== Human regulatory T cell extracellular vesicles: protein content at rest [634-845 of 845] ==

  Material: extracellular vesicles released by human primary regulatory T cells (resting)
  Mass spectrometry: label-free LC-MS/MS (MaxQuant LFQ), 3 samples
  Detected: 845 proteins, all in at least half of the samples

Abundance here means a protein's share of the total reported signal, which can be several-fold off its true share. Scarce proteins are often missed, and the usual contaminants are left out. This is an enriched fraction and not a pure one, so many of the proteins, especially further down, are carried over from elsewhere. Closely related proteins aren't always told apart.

rank	gene name	protein	abundance (ppm)	found in	known location
634	AP2A1	AP-2 complex subunit alpha-1	72	3/3	cell membrane and membrane
635	ST13P4/ST13/ST13P5	Putative protein FAM10A4	71	3/3	cytoplasm
636	KARS1	Lysine--tRNA ligase	71	3/3	cytoplasm and cytosol
637	EIF4A3	Eukaryotic initiation factor 4A-III	71	3/3	nucleus and cytoplasm
638	RPS20	Small ribosomal subunit protein uS10	71	2/3	cytoplasm
639	PYGB	Glycogen phosphorylase, brain form	71	3/3	
640	PIP4K2A	Phosphatidylinositol 5-phosphate 4-kinase type-2 alpha	71	3/3	cell membrane and nucleus
641	RPL10A	Large ribosomal subunit protein uL1	70	2/3	cytoplasm
642	ADSL	Adenylosuccinate lyase	70	3/3	
643	GDI1	Rab GDP dissociation inhibitor alpha	70	2/3	cytoplasm and Golgi
644	CD151	CD151 antigen	70	2/3	cell membrane
645	CSNK2A1/CSNK2A3	Casein kinase II subunit alpha	70	3/3	nucleus
646	TRAF1	TNF receptor-associated factor 1	70	3/3	
647	EIF3E	Eukaryotic translation initiation factor 3 subunit E	69	3/3	cytoplasm and nucleus
648	ALDH9A1	4-trimethylaminobutyraldehyde dehydrogenase	68	3/3	cytoplasm and cytosol
649	DENND2D	DENN domain-containing protein 2D	67	2/3	cytoplasm
650	MYADM	Myeloid-associated differentiation marker	67	3/3	membrane
651	BRK1	Protein BRICK1	67	2/3	cytoplasm and cytoskeleton
652	OXSR1	Serine/threonine-protein kinase OSR1	66	3/3	cytoplasm
653	VASP	Vasodilator-stimulated phosphoprotein	66	2/3	cytoplasm and cytoskeleton
654	BIN2	Bridging integrator 2	66	3/3	cytoplasm and cell projection
655	RAB21	Ras-related protein Rab-21	66	3/3	endoplasmic reticulum and Golgi
656	PSMD3	26S proteasome non-ATPase regulatory subunit 3	65	3/3	
657	TSG101	Tumor susceptibility gene 101 protein	64	3/3	cytoplasm and early endosome membrane
658	USP5	Ubiquitin carboxyl-terminal hydrolase 5	64	3/3	cytoplasm and stress granule
659	CD79B	B-cell antigen receptor complex-associated protein beta chain	64	3/3	cell membrane
660	RUVBL1	RuvB-like 1	64	3/3	nucleus and nucleoplasm
661	HNRNPD	Heterogeneous nuclear ribonucleoprotein D0	64	2/3	nucleus and cytoplasm
662	ATP5F1B	ATP synthase F(1) complex subunit beta, mitochondrial	63	3/3	mitochondrion
663	CS	Citrate synthase, mitochondrial	63	3/3	mitochondrion
664	ADH5	Alcohol dehydrogenase class-3	62	3/3	cytoplasm
665	SCRIB	Protein scribble homolog	62	3/3	cell membrane and cell junction
666	AKR1A1	Aldo-keto reductase family 1 member A1	62	3/3	cytoplasm and cytosol
667	CSE1L	Exportin-2	61	3/3	cytoplasm and nucleus
668	HLA-E	HLA class I histocompatibility antigen, alpha chain E	61	2/3	cell membrane and Golgi
669	PSMC3	26S proteasome regulatory subunit 6A	60	3/3	cytoplasm and nucleus
670	ATP6V1B2	V-type proton ATPase subunit B, brain isoform	60	3/3	apical cell membrane and melanosome
671	GNAQ	Guanine nucleotide-binding protein G(q) subunit alpha	60	3/3	cell membrane and Golgi
672	TSN	Translin	60	3/3	cytoplasm and nucleus
673	EPRS1	Bifunctional glutamate/proline--tRNA ligase	59	3/3	cytoplasm and cytosol
674	MTPN	Myotrophin	59	2/3	cytoplasm and nucleus
675	DHX15	ATP-dependent RNA helicase DHX15	59	2/3	nucleus and nucleolus
676	PRDX5	Peroxiredoxin-5, mitochondrial	59	3/3	mitochondrion and cytoplasm
677	COPG1	Coatomer subunit gamma-1	57	3/3	cytoplasm and Golgi
678	SRGAP2/SRGAP2B	SLIT-ROBO Rho GTPase-activating protein 2	57	2/3	cell membrane and cell projection
679	RNF149	E3 ubiquitin-protein ligase RNF149	56	3/3	membrane
680	GART	Trifunctional purine biosynthetic protein adenosine-3	56	3/3	
681	RCSD1	CapZ-interacting protein	55	3/3	
682	WAS	Actin nucleation-promoting factor WAS	55	2/3	cytoplasm and cytoskeleton
683	RAB27A	Ras-related protein Rab-27A	55	3/3	membrane and melanosome
684	TNIP1	TNFAIP3-interacting protein 1	55	3/3	cytoplasm and nucleus
685	GARS1	Glycine--tRNA ligase	55	3/3	cytoplasm and cell projection
686	CRYZ	Quinone oxidoreductase	54	3/3	cytoplasm
687	PSMC2	26S proteasome regulatory subunit 7	54	2/3	cytoplasm
688	RPS24	Small ribosomal subunit protein eS24	54	2/3	cytoplasm and nucleus
689	ORAI1	Calcium release-activated calcium channel protein 1	54	2/3	cell membrane and basolateral cell membrane
690	RAB1B	Ras-related protein Rab-1B	52	2/3	cytoplasm and membrane
691	SUSD3	Sushi domain-containing protein 3	52	2/3	cell membrane
692	DGKA	Diacylglycerol kinase alpha	51	3/3	cytoplasm and cytosol
693	TUBA1A/TUBA3D/TUBA3C/…	Tubulin alpha-1A chain	51	3/3	cytoplasm and cytoskeleton
694	FARSA	Phenylalanine--tRNA ligase alpha subunit	51	3/3	cytoplasm
695	CLIC4	Chloride intracellular channel protein 4	50	3/3	cytoplasm and cytoskeleton
696	RNPEP	Aminopeptidase B	50	2/3	secreted
697	P2RY10	Putative P2Y purinoceptor 10	50	2/3	cell membrane
698	EIF6	Eukaryotic translation initiation factor 6	50	3/3	cytoplasm and nucleus
699	SSB	Lupus La protein	50	3/3	nucleus
700	GLO1	Lactoylglutathione lyase	49	2/3	
701	NAP1L4	Nucleosome assembly protein 1-like 4	49	2/3	nucleus and cytoplasm
702	EIF3M	Eukaryotic translation initiation factor 3 subunit M	49	3/3	cytoplasm
703	BOLA2	BolA-like protein 2	49	3/3	cytoplasm and nucleus
704	SCAMP2	Secretory carrier-associated membrane protein 2	49	2/3	Golgi and recycling endosome membrane
705	NT5E	5'-nucleotidase	49	3/3	cell membrane
706	ROCK1	Rho-associated protein kinase 1	48	2/3	cytoplasm and cytoskeleton
707	TRADD	Tumor necrosis factor receptor type 1-associated DEATH domain protein	47	2/3	nucleus and cytoplasm
708	TPT1	Translationally-controlled tumor protein	47	2/3	cytoplasm
709	DDX6	Probable ATP-dependent RNA helicase DDX6	47	2/3	cytoplasm and p-body
710	GPRIN3	G protein-regulated inducer of neurite outgrowth 3	47	3/3	
711	GIMAP7	GTPase IMAP family member 7	47	3/3	lipid droplet and cytoplasm
712	IDH1	Isocitrate dehydrogenase [NADP] cytoplasmic	47	2/3	cytoplasm and cytosol
713	TMOD3	Tropomodulin-3	47	3/3	cytoplasm and cytoskeleton
714	RPL37A	Large ribosomal subunit protein eL43	46	3/3	cytoplasm
715	M6PR	Cation-dependent mannose-6-phosphate receptor	46	2/3	lysosome
716	HNRNPM	Heterogeneous nuclear ribonucleoprotein M	45	2/3	nucleus and nucleolus
717	HNRNPF	Heterogeneous nuclear ribonucleoprotein F	44	2/3	nucleus and nucleoplasm
718	PRPF8	Pre-mRNA-processing-splicing factor 8	44	3/3	nucleus
719	PPP2R2A	Serine/threonine-protein phosphatase 2A 55 kDa regulatory subunit B alpha isoform	44	3/3	
720	CDC37	Hsp90 co-chaperone Cdc37	44	2/3	cytoplasm
721	NACA	Nascent polypeptide-associated complex subunit alpha	43	2/3	cytoplasm and nucleus
722	GSTM1/GSTM4	Glutathione S-transferase Mu 1	43	3/3	cytoplasm
723	P4HB	Protein disulfide-isomerase	42	2/3	endoplasmic reticulum and melanosome
724	PI4KA	Phosphatidylinositol 4-kinase alpha	42	3/3	cytoplasm and cell membrane
725	PPP6C	Serine/threonine-protein phosphatase 6 catalytic subunit	42	3/3	mitochondrion and cytoplasm
726	SNRNP200	U5 small nuclear ribonucleoprotein 200 kDa helicase	41	3/3	nucleus
727	PPA1	Inorganic pyrophosphatase	41	2/3	cytoplasm
728	PRKAR1A	cAMP-dependent protein kinase type I-alpha regulatory subunit	41	2/3	cell membrane
729	PTP4A1	Protein tyrosine phosphatase type IVA 1	41	3/3	cell membrane and early endosome
730	EFR3A	Protein EFR3 homolog A	41	3/3	cell membrane and cytoplasm
731	HPRT1	Hypoxanthine-guanine phosphoribosyltransferase	41	3/3	cytoplasm
732	CRKL	Crk-like protein	41	3/3	
733	PGM2	Phosphopentomutase	41	3/3	cytoplasm and cytosol
734	RPS21	Small ribosomal subunit protein eS21	40	2/3	cytoplasm and cytosol
735	TGFBR2	TGF-beta receptor type-2	40	3/3	cell membrane and membrane raft
736	DDX3X	ATP-dependent RNA helicase DDX3X	40	3/3	
737	FKBP4	Peptidyl-prolyl cis-trans isomerase FKBP4	40	3/3	cytoplasm and cytosol
738	JUP	Junction plakoglobin	40	2/3	cell junction and adherens junction
739	PPP1CC	Serine/threonine-protein phosphatase PP1-gamma catalytic subunit	39	2/3	cytoplasm and nucleus
740	CAD	Multifunctional protein CAD	39	3/3	cytoplasm and nucleus
741	S1PR4	Sphingosine 1-phosphate receptor 4	39	2/3	cell membrane
742	PRKAR2A	cAMP-dependent protein kinase type II-alpha regulatory subunit	38	2/3	cytoplasm and cell membrane
743	EFTUD2	116 kDa U5 small nuclear ribonucleoprotein component	38	3/3	nucleus
744	AK2	Adenylate kinase 2, mitochondrial	38	3/3	mitochondrion
745	YKT6	Synaptobrevin homolog YKT6	38	3/3	cytoplasm and cytosol
746	ARHGAP17	Rho GTPase-activating protein 17	38	3/3	membrane and cytoplasm
747	ACAT2	Acetyl-CoA acetyltransferase, cytosolic	37	3/3	cytoplasm and cytosol
748	PGLS	6-phosphogluconolactonase	37	3/3	cytoplasm
749	RSU1	Ras suppressor protein 1	37	3/3	
750	IL7R	Interleukin-7 receptor subunit alpha	37	2/3	cell membrane and secreted
751	GBP2	Guanylate-binding protein 2	37	2/3	cytoplasmic vesicle membrane and Golgi
752	SASH3	SAM and SH3 domain-containing protein 3	37	2/3	
753	IGFLR1	IGF-like family receptor 1	37	3/3	cell membrane
754	HMGB2	High mobility group protein B2	37	2/3	nucleus and chromosome
755	PRKDC	DNA-dependent protein kinase catalytic subunit	37	3/3	nucleus and nucleolus
756	MT1X/MT2A/MT1G/…	Metallothionein-1X	37	2/3	
757	PSMD12	26S proteasome non-ATPase regulatory subunit 12	36	3/3	
758	GBP4	Guanylate-binding protein 4	35	2/3	Golgi and cytoplasm
759	ALDH16A1	Aldehyde dehydrogenase family 16 member A1	35	3/3	
760	PLEKHO1	Pleckstrin homology domain-containing family O member 1	34	2/3	cell membrane and nucleus
761	PKN1	Serine/threonine-protein kinase N1	34	3/3	cytoplasm and nucleus
762	PYCARD	Apoptosis-associated speck-like protein containing a CARD	34	3/3	cytoplasm and inflammasome
763	SLC25A5/SLC25A4	ADP/ATP translocase 2	33	2/3	mitochondrion and membrane
764	DDX1	ATP-dependent RNA helicase DDX1	33	3/3	nucleus and cytoplasm
765	PAFAH1B2	Platelet-activating factor acetylhydrolase IB subunit alpha2	33	2/3	cytoplasm
766	SF3B4	Splicing factor 3B subunit 4	33	3/3	nucleus
767	DPP3	Dipeptidyl peptidase 3	33	2/3	cytoplasm and cytosol
768	ANP32E	Acidic leucine-rich nuclear phosphoprotein 32 family member E	33	3/3	cytoplasm and nucleus
769	TARS1	Threonine--tRNA ligase 1, cytoplasmic	32	2/3	cytoplasm
770	ARHGAP9	Rho GTPase-activating protein 9	32	3/3	
771	TYK2	Non-receptor tyrosine-protein kinase TYK2	32	3/3	
772	MAPRE1	Microtubule-associated protein RP/EB family member 1	32	2/3	cytoplasm and cytoskeleton
773	PLCD1	1-phosphatidylinositol 4,5-bisphosphate phosphodiesterase delta-1	31	2/3	
774	RNF213	E3 ubiquitin-protein ligase RNF213	30	3/3	cytoplasm and cytosol
775	CANX	Calnexin	30	2/3	endoplasmic reticulum and mitochondrion
776	PSMC1	26S proteasome regulatory subunit 4	30	2/3	cytoplasm and nucleus
777	ELMO1	Engulfment and cell motility protein 1	30	2/3	cytoplasm and cell membrane
778	LY9	T-lymphocyte surface antigen Ly-9	30	3/3	membrane and cell membrane
779	RPS6KA3	Ribosomal protein S6 kinase alpha-3	29	3/3	nucleus and cytoplasm
780	SLC6A6	Sodium- and chloride-dependent taurine transporter	29	2/3	cell membrane
781	KHDRBS1	KH domain-containing, RNA-binding, signal transduction-associated protein 1	29	2/3	nucleus and cytoplasm
782	BLMH	Bleomycin hydrolase	28	2/3	cytoplasm and cytoplasmic granule
783	TNFAIP8L2	Tumor necrosis factor alpha-induced protein 8-like protein 2	28	2/3	cytoplasm and nucleus
784	OLA1	Obg-like ATPase 1	28	2/3	cytoplasm and nucleus
785	ELOC	Elongin-C	28	2/3	nucleus
786	BTN3A1	Butyrophilin subfamily 3 member A1	28	3/3	cell membrane
787	CYCS	Cytochrome c	28	2/3	mitochondrion
788	ILF3	Interleukin enhancer-binding factor 3	28	2/3	nucleus and nucleolus
789	ATP2B1	Plasma membrane calcium-transporting ATPase 1	28	3/3	cell membrane and basolateral cell membrane
790	DNPEP	Aspartyl aminopeptidase	28	2/3	cytoplasm
791	MTAP	S-methyl-5'-thioadenosine phosphorylase	28	2/3	cytoplasm and nucleus
792	SERBP1	SERPINE1 mRNA-binding protein 1	28	2/3	cytoplasm and nucleus
793	VPS28	Vacuolar protein sorting-associated protein 28 homolog	28	2/3	cell membrane and late endosome membrane
794	KLRC1	NKG2-A/NKG2-B type II integral membrane protein	27	2/3	cell membrane
795	SLC44A1	Choline transporter-like protein 1	27	3/3	cell membrane and mitochondrion
796	VPS4B	Vacuolar protein sorting-associated protein 4B	26	2/3	late endosome membrane
797	LCP2	Lymphocyte cytosolic protein 2	26	2/3	cytoplasm
798	RCC2	Protein RCC2	26	3/3	nucleus and nucleolus
799	SLC4A7	Sodium bicarbonate cotransporter 3	25	3/3	basolateral cell membrane and apical cell membrane
800	PSMD7	26S proteasome non-ATPase regulatory subunit 7	25	2/3	
801	ARHGAP4	Rho GTPase-activating protein 4	25	2/3	cytoplasm
802	IFIT1	Antiviral innate immune response effector IFIT1	25	2/3	cytoplasm
803	IARS1	Isoleucine--tRNA ligase, cytoplasmic	25	2/3	cytoplasm and cytosol
804	NECAP2	Adaptin ear-binding coat-associated protein 2	25	2/3	cytoplasmic vesicle and clathrin-coated vesicle membrane
805	TOP1	DNA topoisomerase 1	24	3/3	nucleus and nucleolus
806	RRM1	Ribonucleoside-diphosphate reductase large subunit	24	3/3	cytoplasm
807	TXNDC17	Thioredoxin domain-containing protein 17	24	2/3	cytoplasm
808	STRAP	Serine-threonine kinase receptor-associated protein	24	2/3	cytoplasm and nucleus
809	SLC25A3	Solute carrier family 25 member 3	24	2/3	mitochondrion
810	STAT2	Signal transducer and activator of transcription 2	23	3/3	cytoplasm and nucleus
811	ACO2	Aconitate hydratase, mitochondrial	22	2/3	mitochondrion
812	PLCG2	1-phosphatidylinositol 4,5-bisphosphate phosphodiesterase gamma-2	22	2/3	membrane raft
813	BLVRA	Biliverdin reductase A	22	3/3	cytoplasm and cytosol
814	VARS1	Valine--tRNA ligase	22	2/3	
815	DDT/DDTL	D-dopachrome decarboxylase	22	2/3	cytoplasm
816	LAMP2	Lysosome-associated membrane glycoprotein 2	22	2/3	lysosome and endosome membrane
817	SRM	Spermidine synthase	21	2/3	
818	DCTN1	Dynactin subunit 1	21	2/3	cytoplasm and cytoskeleton
819	XPO7	Exportin-7	21	2/3	cytoplasm and nucleus
820	ADCY7	Adenylate cyclase type 7	21	3/3	membrane
821	SBF1	Myotubularin-related protein 5	21	3/3	cytoplasm and perinuclear region
822	TSPAN33	Tetraspanin-33	20	2/3	cell membrane and cell junction
823	FARSB	Phenylalanine--tRNA ligase beta subunit	20	2/3	cytoplasm
824	EHD3	EH domain-containing protein 3	20	2/3	recycling endosome membrane and cell membrane
825	NIBAN2	Protein Niban 2	19	2/3	cytoplasm and cytosol
826	G3BP1	Ras GTPase-activating protein-binding protein 1	19	2/3	cytoplasm and cytosol
827	GOLPH3/GOLPH3L	Golgi phosphoprotein 3	19	3/3	Golgi and mitochondrion
828	PRKCQ/PRKCD	Protein kinase C theta type	18	2/3	cytoplasm and cell membrane
829	FSCN1	Fascin	18	2/3	cytoplasm and cytosol
830	ADK	Adenosine kinase	17	2/3	nucleus and cytoplasm
831	CSNK1G2/CSNK1G3	Casein kinase I isoform gamma-2	17	2/3	cytoplasm and cell cortex
832	AP1B1	AP-1 complex subunit beta-1	17	2/3	Golgi and cytoplasmic vesicle
833	SAR1A	Small COPII coat GTPase SAR1A	17	2/3	endoplasmic reticulum and Golgi
834	SLC38A5	Sodium-coupled neutral amino acid transporter 5	15	2/3	cell membrane
835	LRRFIP1	Leucine-rich repeat flightless-interacting protein 1	15	2/3	nucleus and cytoplasm
836	UTRN	Utrophin	14	2/3	postsynaptic cell membrane and cytoplasm
837	LARS1	Leucine--tRNA ligase, cytoplasmic	14	3/3	cytoplasm
838	COPB1	Coatomer subunit beta	14	2/3	cytoplasm and Golgi
839	GSTM2	Glutathione S-transferase Mu 2	13	2/3	cytoplasm
840	PTPRE	Receptor-type tyrosine-protein phosphatase epsilon	12	3/3	cell membrane and cytoplasm
841	CD36	Platelet glycoprotein 4	12	2/3	cell membrane and membrane raft
842	DOCK9	Dedicator of cytokinesis protein 9	12	2/3	endomembrane system
843	PLXNA1	Plexin-A1	12	2/3	cell membrane
844	DYNC1LI1	Cytoplasmic dynein 1 light intermediate chain 1	12	2/3	cytoplasm and chromosome
845	UROD	Uroporphyrinogen decarboxylase	12	2/3	cytoplasm and cytosol